## DEK proto-oncogene (DEK), Sus scrofa [F1RUH5]

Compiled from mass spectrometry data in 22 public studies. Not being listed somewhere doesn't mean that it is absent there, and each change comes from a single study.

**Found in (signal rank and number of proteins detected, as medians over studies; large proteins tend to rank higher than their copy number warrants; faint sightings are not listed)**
- peripheral blood mononuclear cells | #300 of 2800 (1 study)
- granulosa cells | #610 of 3700 (2 studies, 340 to 870)
- airway leukocytes | #510 of 2400 (1 study)
- pancreatic ductal organoids | #960 of 8300 (1 study)
- anterior pituitary cells | #900 of 6400 (1 study)
- lung | #920 of 4600 (1 study)
- endometrium | #1000 of 5100 (1 study)
- lung | #1000 of 4200 (2 studies, 670 to 1300)
- pancreas | #1300 of 6500 (2 studies, 1100 to 1500)
- lung lower lobe | #970 of 3200 (1 study)
- liver | #1300 of 5600 (1 study)
- lung upper lobe | #960 of 2900 (1 study)
- jejunum | #1100 of 3500 (1 study)
- right atrium | #1300 of 5200 (1 study)
- left atrium | #1400 of 5200 (1 study)
- IPEC-J2 cells (Sus scrofa with Salmonella enterica) | #880 of 2100 (1 study)
- IPEC-J2 cells | #920 of 2000 (1 study)
- pituitary gland | #1600 of 6400 (1 study)
- distal colon | #1200 of 3200 (1 study)
- right ventricle | #1600 of 5000 (1 study)
- stomach fundus | #1100 of 2400 (1 study)
- kidney | #1400 of 3300 (1 study)
- duodenum | #1400 of 3500 (1 study)
- small intestine submucosa | #910 of 1300 (1 study)
- breast | #1200 of 2200 (1 study)
- ileum | #1500 of 3300 (1 study)
- left ventricle | #1900 of 5000 (1 study)
- proximal colon | #1600 of 3500 (1 study)
- cecum | #1700 of 3500 (1 study)
- skeletal muscle | #1900 of 3000 (1 study)
- cerebral cortex | #3000 of 4600 (1 study)
- caudate nucleus | #3200 of 5100 (1 study)